NCU07846, C2H2-type domain-containing protein in Neurospora crassa

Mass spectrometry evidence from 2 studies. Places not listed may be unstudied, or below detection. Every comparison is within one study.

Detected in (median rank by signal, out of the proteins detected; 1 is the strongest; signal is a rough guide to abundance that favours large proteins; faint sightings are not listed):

* conidia [no. 1900 of 3600 (1 study)]
* mycelium [no. 2200 of 3600 (1 study)]
* cultured cells [no. 2500 of 3600 (1 study)]